Exosc4, Exosome complex component RRP41 in Mus musculus

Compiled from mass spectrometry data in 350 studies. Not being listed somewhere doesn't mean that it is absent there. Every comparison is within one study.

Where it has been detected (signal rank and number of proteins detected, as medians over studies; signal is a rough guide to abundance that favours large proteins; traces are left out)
- T-cell blasts: no. 520 of 4100 (1 study)
- CLU177 cells: no. 640 of 4100 (1 study)
- marginal zone B cells: no. 980 of 4900 (1 study)
- splenic marginal zone B cells: no. 990 of 4900 (1 study)
- CGR8 cells: no. 1300 of 6000 (1 study)
- small cell lung cancer cells: no. 1300 of 5700 (1 study)
- pancreatic cancer organoids: no. 1400 of 5100 (1 study)
- T cells: no. 1400 of 5100 (4 studies, 1100 to 2400)
- Neuro-2a cells: no. 1500 of 5200 (4 studies, 600 to 2100)
- peritoneal macrophages: no. 1700 of 6800 (1 study)
- mammary tumor cells: no. 1100 of 2700 (1 study)
- CD4+ T cells: no. 1700 of 7100 (7 studies, 1200 to 3300)
- spleen T cells: no. 1200 of 3300 (1 study)
- retinal progenitor cells: no. 1400 of 4700 (1 study)
- CD8+ T cells: no. 1700 of 6600 (13 studies, middle half 1300 to 1900)
- naive CD8+ T cells: no. 1500 of 4700 (2 studies, 1400 to 1600)
- BV-2 cells: no. 1700 of 6200 (3 studies, 1300 to 1900)
- oocytes and preimplantation embryos: no. 1100 of 2600 (1 study)
- Pfa1 cells: no. 1400 of 4100 (1 study)
- spinal cord macrophages: no. 2000 of 8400 (1 study)
- hematopoietic progenitor cells: no. 1800 of 6600 (1 study)
- neuroblastoma tumor: no. 2100 of 8200 (2 studies, 990 to 3100)
- primary myoblasts: no. 1600 of 5000 (2 studies, 1100 to 2100)
- splenic red pulp macrophages: no. 1800 of 6400 (1 study)
- mIMCD-3 cells: no. 1600 of 5100 (2 studies, 1400 to 1900)
- pancreatic cancer cells: no. 2000 of 7100 (1 study)
- blastocyst: no. 1600 of 4400 (3 studies, 870 to 2000)
- muscle satellite cells: no. 1300 of 2700 (1 study)
- kidney medullary cells: no. 1600 of 4200 (1 study)
- J774A.1 cells: no. 1900 of 5900 (1 study)
- cytotoxic T cells: no. 2000 of 6600 (5 studies, 1600 to 2400)
- activated T cells: no. 1200 of 2300 (1 study)
- immortalized bone marrow-derived macrophages: no. 1700 of 4400 (5 studies, 1200 to 2100)
- intestinal crypts: no. 1600 of 4100 (1 study)
- spermatogonia: no. 2200 of 7300 (1 study)
- induced regulatory T cells: no. 1600 of 3800 (1 study)
- iKras PDAC cells: no. 1800 of 5100 (1 study)
- RAW264.7 cells: no. 1800 of 5100 (4 studies, 1300 to 2600)
- Ba/F3 cells: no. 1800 of 4900 (3 studies, 1800 to 1900)
- blood progenitor cells: no. 2400 of 8300 (1 study)
- cultured microglia: no. 2200 of 7000 (1 study)
- dorsal root ganglion macrophages: no. 1100 of 1900 (1 study)
- immortalized macrophages: no. 1800 of 4900 (1 study)
- fetal liver HSPCs: no. 1600 of 3800 (1 study)
- microglia: no. 2100 of 6300 (7 studies, 1400 to 3300)
- activated CD4+ T cells: no. 1800 of 4600 (2 studies, 1600 to 2000)
- spleen B cells: no. 2100 of 5900 (2 studies)
- mini-oocytes: no. 2100 of 6000 (1 study)
- Pfa1 embryonic fibroblasts: no. 1400 of 2800 (1 study)
- Th17 cells: no. 1500 of 3100 (1 study)
- embryonic stem cells: no. 2000 of 5000 (24 studies, middle half 1600 to 2400)
- AML12 cells: no. 1800 of 4100 (3 studies, 1700 to 2300)
- activated B cells: no. 2400 of 7800 (2 studies, 1700 to 3100)
- naive CD4+ T cells: no. 1700 of 3800 (3 studies, 1700 to 1900)
- thymus: no. 2500 of 7800 (3 studies, 1900 to 3000)
- Hoxb8 progenitor cells: no. 1900 of 4800 (1 study)
- IMG microglial cells: no. 2500 of 7700 (2 studies, 2400 to 2600)
- hepatoma cells: no. 2700 of 8600 (1 study)
- monocytic MDSCs: no. 1300 of 1900 (1 study)
- natural killer cells: no. 2000 of 4600 (2 studies, 1700 to 2300)
- Hepa 1-6 cells: no. 2300 of 6100 (2 studies, 1700 to 2900)
- C2C12 cells: no. 2300 of 6100 (2 studies, 2200 to 2400)
- head: no. 2300 of 5800 (1 study)
- somites: no. 2600 of 7500 (1 study)
- embryonic cerebral cortex: no. 2400 of 6200 (2 studies, 2300 to 2400)
- brain endothelial cells: no. 2600 of 7200 (1 study)
- blood myeloid cells: no. 2400 of 6000 (1 study)
- gastruloids: no. 2200 of 5000 (1 study)
- spermatocytes: no. 2600 of 7000 (1 study)
- MIN6 cells: no. 2300 of 5600 (2 studies, 1500 to 3100)
- BMA3.1A7 cells: no. 2300 of 5500 (1 study)
- C2C12 myotubes: no. 2200 of 5300 (2 studies, 1900 to 2600)
- embryo: no. 2300 of 5400 (2 studies, 1900 to 2700)
- Paneth cells (Mus musculus with Salmonella enterica): no. 2100 of 4600 (1 study)
- morula: no. 2100 of 4300 (2 studies, 1900 to 2200)
- NCU10K cells: no. 1900 of 3600 (1 study)
- astrocytes: no. 2600 of 6800 (2 studies, 2000 to 3200)
- Paneth cells: no. 2200 of 4600 (1 study)
- anterior presomitic mesoderm: no. 2800 of 7500 (1 study)
- LM3 cells: no. 2400 of 5800 (1 study)
- activated splenocytes: no. 2300 of 5000 (1 study)
- embryonic fibroblasts: no. 2600 of 6400 (20 studies, middle half 2000 to 3500)
- posterior presomitic mesoderm: no. 2900 of 7400 (1 study)
- neural stem cells: no. 2100 of 4000 (3 studies, 1400 to 2200)
- B cells: no. 2800 of 6800 (2 studies, 2400 to 3100)
- bone marrow inflammatory monocytes: no. 2800 of 6700 (1 study)
- MutuDC cells: no. 2700 of 6400 (1 study)
- lineage-negative bone marrow cells: no. 2200 of 4000 (1 study)
- thoracic aorta: no. 3100 of 7900 (1 study)
- calvarial osteoblasts: no. 2400 of 4800 (1 study)
- spinal cord stem cell cultures: no. 3100 of 7700 (1 study)
- lymph node T cells: no. 2900 of 7000 (1 study)
- spleen: no. 3000 of 7500 (9 studies, middle half 2700 to 3600)
- bone marrow pro/pre-B cells: no. 2300 of 4200 (1 study)
- Y1 cells: no. 2100 of 3400 (1 study)
- AML cells: no. 2700 of 5600 (1 study)
- intestinal organoids: no. 2600 of 5300 (2 studies, 2500 to 2700)
- hepatocytes: no. 3100 of 7100 (2 studies, 2400 to 3700)
- ileum: no. 2800 of 6100 (1 study)
- bEnd.3 cells: no. 2700 of 5300 (2 studies, 2000 to 3300)
- E0771 cells: no. 2800 of 6000 (1 study)
- full-grown oocytes: no. 2400 of 4200 (1 study)
- hippocampal neurons: no. 3300 of 8000 (1 study)
- pancreatic epithelial cells: no. 2700 of 5400 (1 study)
- oocytes: no. 2600 of 4700 (2 studies, 2300 to 2800)
- distal colon: no. 2900 of 6000 (1 study)
- colon (Mus musculus with Citrobacter rodentium): no. 2600 of 4700 (1 study)
- epididymal white adipose tissue: no. 3100 of 6700 (2 studies, 1800 to 4300)
- paw skin: no. 3200 of 6900 (2 studies, 2100 to 4300)
- bone marrow-derived macrophages: no. 3000 of 6200 (7 studies, 2200 to 4700)
- retina: no. 2800 of 5400 (6 studies, 2000 to 4800)
- fibroblasts: no. 3100 of 6400 (2 studies, 2200 to 3900)
- lung adenocarcinoma cells: no. 2900 of 5500 (1 study)
- heart: no. 2600 of 4600 (2 studies, 2300 to 3000)
- KPK cells: no. 2300 of 3700 (1 study)
- small intestine: no. 3200 of 6900 (1 study)
- pericytes: no. 2700 of 5000 (1 study)
- neocortex: no. 2800 of 5100 (1 study)
- pancreas: no. 3400 of 7400 (2 studies, 2700 to 4100)
- cardiac outflow tract: no. 3100 of 6200 (1 study)
- proximal colon: no. 3000 of 5900 (1 study)
- cortical neurons: no. 3100 of 6200 (2 studies, 1700 to 4500)
- forearm bone: no. 3100 of 6400 (1 study)
- alveolar macrophages: no. 2500 of 4000 (1 study)
- liver: no. 3000 of 6000 (28 studies, middle half 2500 to 3700)
- gonadal white adipocytes: no. 3400 of 7600 (1 study)
- GT1-7 cells: no. 2600 of 4200 (1 study)
- pelvis: no. 3100 of 6100 (1 study)
- ovary: no. 3300 of 6900 (2 studies, 2900 to 3700)
- Th2 cells: no. 3400 of 7200 (2 studies, 2600 to 4100)
- KP-1 cells: no. 2400 of 3600 (1 study)
- cancer-associated fibroblasts: no. 3000 of 5500 (1 study)
- dentate gyrus: no. 2800 of 4700 (1 study)
- liver-recruited macrophages: no. 2800 of 4600 (1 study)
- cortical cultures: no. 2600 of 4200 (1 study)
- femur: no. 3200 of 6200 (1 study)
- cerebral cortex: no. 2900 of 4900 (2 studies, 1700 to 4000)
- round spermatids: no. 3200 of 6100 (2 studies)
- pancreatic islets: no. 3800 of 8400 (3 studies, 3300 to 4000)
- primary hepatocytes: no. 2900 of 4900 (2 studies, 2700 to 3100)
- cortical cultures (Mus musculus with Human alphaherpesvirus 1): no. 2700 of 4100 (1 study)
- bone marrow neutrophils: no. 2700 of 4200 (1 study)
- large intestine: no. 3600 of 7300 (1 study)
- visceral adipose tissue: no. 3400 of 6300 (2 studies, 1600 to 5100)
- Hoxb8-derived neutrophils: no. 2700 of 3900 (1 study)
- preCFU-E bone marrow progenitors: no. 2800 of 4400 (1 study)
- colon epithelium (Mus musculus with Citrobacter rodentium): no. 3500 of 6300 (1 study)
- preosteoclasts: no. 3200 of 5600 (1 study)
- glomerulus: no. 3500 of 6300 (3 studies, 1700 to 4100)
- kidney: no. 3700 of 7100 (6 studies, 2800 to 5000)
- soleus muscle: no. 3000 of 4800 (1 study)
- late 2-cell embryo: no. 3200 of 5200 (2 studies, 2700 to 3700)
- ML-1 cells: no. 3700 of 7000 (1 study)
- colon: no. 4200 of 8800 (3 studies, 2400 to 4300)
- NIH-3T3 cells: no. 3300 of 5700 (5 studies, 2700 to 4200)
- lung tumor: no. 3200 of 5000 (2 studies, 3100 to 3200)
- podocytes: no. 3900 of 7400 (1 study)
- colon epithelial cells: no. 3400 of 5800 (2 studies, 2300 to 4500)
- intestinal epithelial cells: no. 3800 of 7300 (1 study)
- calvaria: no. 3000 of 4600 (1 study)
- glomeruli: no. 4500 of 9700 (1 study)
- MEF cells: no. 3300 of 5100 (1 study)
- lung: no. 4000 of 7300 (8 studies, middle half 3300 to 4300)
- hypothalamus: no. 3600 of 6000 (1 study)
- stomach: no. 4200 of 8000 (2 studies, 4200 to 4300)
- hippocampus: no. 4000 of 6900 (4 studies, 2300 to 4500)
- intestine: no. 4300 of 8000 (1 study)
- muscle stem cells: no. 3700 of 5800 (2 studies, 3300 to 4100)
- γδT17 cells: no. 3800 of 6100 (1 study)
- liver sinusoidal endothelial cells: no. 4000 of 6500 (1 study)
- testis: no. 4600 of 8400 (3 studies, 4400 to 5900)
- cerebellum: no. 3800 of 5700 (2 studies, 3800 to 3900)
- cardiomyocytes: no. 3800 of 5500 (1 study)
- kidney glomerulus: no. 4800 of 8800 (1 study)
- LLC cells: no. 3800 of 5500 (1 study)
- NSC-34 cells: no. 4300 of 6300 (1 study)
- mast cells: no. 4400 of 6600 (1 study)
- subcutaneous adipose tissue: no. 5100 of 8700 (1 study)
- N9 microglia: no. 4400 of 6300 (1 study)
- primary neurons: no. 5300 of 9200 (1 study)
- sciatic nerve: no. 4400 of 6400 (3 studies, 2100 to 4500)
- B16-F10 cells: no. 4800 of 7400 (1 study)
- embryo head: no. 4800 of 7400 (1 study)
- pluripotent stem cells: no. 4700 of 7000 (1 study)
- adipose tissue: no. 4500 of 6500 (1 study)
- brown adipose tissue: no. 5000 of 7900 (1 study)
- lung fibroblasts: no. 4900 of 7100 (1 study)
- dorsal root ganglion: no. 5600 of 8800 (2 studies, 5300 to 5800)
- brain: no. 5300 of 7800 (5 studies, 3800 to 6300)

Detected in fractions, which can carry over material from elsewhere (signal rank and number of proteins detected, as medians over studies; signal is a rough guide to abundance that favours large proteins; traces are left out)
- T-cell blasts, exosomes: no. 350 of 3100 (1 study)
- C2C12 cells, nucleus: no. 630 of 5800 (1 study)
- embryonic stem cells, nucleus: no. 980 of 5400 (2 studies, 950 to 1000)
- J774 macrophages, light membranes: no. 740 of 3100 (1 study)
- embryonic stem cells, chromatin: no. 1200 of 6100 (2 studies, 700 to 1600)
- bone marrow, cytoplasm: no. 1400 of 7300 (1 study)
- pluripotent stem cells, chromatin: no. 1200 of 5600 (1 study)
- stem cells, chromatin: no. 1100 of 4300 (1 study)
- kidney, nuclear extract: no. 1900 of 7200 (1 study)
- liver, nuclear extract: no. 1800 of 6500 (1 study)
- brain microvessels, microvascular fragments: no. 2200 of 9100 (1 study)
- bone marrow, membranes: no. 2500 of 8500 (1 study)

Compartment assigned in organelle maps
- nucleus, non-chromatin: E14TG2a cells

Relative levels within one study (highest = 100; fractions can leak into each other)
- spleen 100, thymus 51
- blastocyst 100, morula 61, MII oocytes 44, 8-cell embryo 44, down to late 2-cell embryo 40
- microglia 100, BV-2 cells 48, cultured microglia 42
- fractions of 4T1 cells: large extracellular vesicles 100, small extracellular vesicles 81, 2800 g pellet 76, blebbisomes 31

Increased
- trametinib plus nintedanib (3 days) vs untreated — secreted proteins in concentrated culture supernatant of mouse 9091 pancreatic cancer cells — 1.9-fold (n=3)
- blastocyst vs full-grown oocyte — blastocysts from C57BL/6J female x PWK/PhJ male mice, cultured in vitro from 8-cell embryos vs full-grown oocytes of C57BL/6J female mice — 4.4-fold (n=2)
- wild-type C. rodentium-attached cells (6 dpi) vs uninfected — EpCAM+ colonic epithelial cells sorted from distal colon of C57BL/6 mice — 1.3-fold (n=3)
- day 3 vs day 0 of reprogramming, CYLD-deficient — mouse embryonic fibroblasts and early iPSC colonies during reprogramming with Yamanaka factors — 1.6-fold (n=3)
- AML1-ETO-driven vs MLL-AF9-driven leukemia — leukemia stem cell-enriched GFP+Kit+ bone marrow cells from mice transplanted with LSK cells transduced with an oncogene — 1.7-fold (n=4)
- HCC recurrence vs no recurrence — distant normal liver tissue of mice with hepatocellular carcinoma — 5.5-fold (n=7)
- 4F mini-oocytes (day 21) vs in vivo fully grown oocytes — oocyte-like cells (mini-oocytes) induced in culture from mouse embryonic stem cells vs fully grown oocytes collected from ovaries of mice — 1.8-fold (n=3)
- 8F mini-oocytes (day 21) vs in vivo fully grown oocytes — oocyte-like cells (mini-oocytes) induced in culture from mouse embryonic stem cells vs fully grown oocytes collected from ovaries of mice — 1.7-fold (n=3)
- valinomycin vs vehicle — mouse NIH-3T3 fibroblasts — quantified only in Valinomycin (n=3)

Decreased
- anti-CD40 + IL-4 (40 h) vs naive — B cells purified from lymph nodes of adult C57BL/6 mice — 1.8-fold (n=3)
- anti-IgM + IL-4 (40 h) vs naive — B cells purified from lymph nodes of adult C57BL/6 mice — 1.9-fold (n=3)
- Compound 27 Elovl1 inhibitor (5 days) vs vehicle — cytoplasmic fraction of bone marrow cells from INR leukemic mice co-cultured with bone marrow endothelial cells — 1.6-fold (n=3)
- 4 weeks vs 1 week of age — brain of C57BL/6J mice — 1.8-fold (n=9)
- PD184352 (2 uM) vs no inhibitor, both GP33-stimulated for 24 h — CD8 T cells sorted from lymph nodes of P14 TCR-transgenic mice after in vitro peptide stimulation — 2.1-fold (n=3)
- C. rodentium-attached vs non-attached cells, CRM12 infection at 6 dpi — EpCAM+ colonic epithelial cells sorted from distal colon of C57BL/6 mice — 1.4-fold (n=3)
- 2i + LIF medium vs serum + LIF medium — chromatin purified by SPACE from 46C mouse embryonic stem cells — 1.5-fold (n=2)
- day 4 neutrophils vs day 0 progenitors, control cells — neutrophils differentiated from mouse Hoxb8 cells for 4 days vs mouse Hoxb8 cell-derived progenitors, before differentiation — 1.8-fold (n=3)
- 4 weeks vs 1 week of age — kidney of C57BL/6J mice — 1.6-fold (n=10)
- postnatal day 5 vs day 2 — oocytes isolated from mouse ovaries — 2.7-fold (n=6)
- Pkp2 conditional knockout vs control — right ventricle of mice — 1.4-fold (n=5)

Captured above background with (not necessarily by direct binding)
- KLF5 antibody pull-down vs IgG control — anti-KLF5 and control IgG immunoprecipitations from mouse E14 embryonic stem cells — 4.3-fold (n=3)
- DIS3L-GFP pull-down vs wild-type mock pull-down — anti-GFP pull-downs from liver of Dis3l-GFP knock-in mice and wild-type mice — quantified only in Liver DIS3L-GFP (n=2)
- APEX2-CCNF biotinylation with biotin-phenol vs without biotin-phenol — streptavidin pull-downs from mouse N2a cells stably expressing myc-APEX2-CCNF — quantified only in with biotin-phenol (n=3)
- KLF5 antibody pull-down vs IgG control — anti-KLF5 and control IgG immunoprecipitations from mouse trophoblast stem cells — quantified only in TSC KLF5 (n=3)

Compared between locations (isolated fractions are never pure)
- lung vs liver, ZT7 — Mus musculus nuclear extract — 2.3-fold lower (n=3)
- nucleus vs whole cell input — mouse neural stem cells — 1.7-fold higher (n=4)
- TIS vs parental cell lysate — Mus musculus T-cell blasts — 11-fold lower (n=3)
- exosomes vs parental cell lysate — Mus musculus T-cell blasts — 3.7-fold higher (n=3)
- TIS vs parental cell lysate — Mus musculus T-cell blasts — 3.7-fold lower (n=3)
- exosomes vs parental cell lysate — Mus musculus T-cell blasts — 4.9-fold lower (n=3)
- thymus vs spleen — Mus musculus — 2.2-fold lower (n=3)